# HINT1 (HIT domain-containing protein) in Canis lupus [A0A5F4D8F1]

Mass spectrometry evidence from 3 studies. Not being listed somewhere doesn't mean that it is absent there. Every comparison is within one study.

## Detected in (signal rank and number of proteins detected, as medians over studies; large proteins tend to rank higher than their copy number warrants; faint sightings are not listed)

  MDCK cells (Canis lupus familiaris with Influenza A virus) | #260 of 1300 (1 study)
  SI-6 cells (Canis lupus familiaris with Influenza A virus) | #290 of 1300 (1 study)
  endothelial colony-forming cells | #760 of 7200 (1 study)

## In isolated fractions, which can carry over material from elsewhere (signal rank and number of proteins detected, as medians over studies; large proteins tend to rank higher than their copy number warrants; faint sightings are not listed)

  proximal colon, mucus | #910 of 3200 (1 study)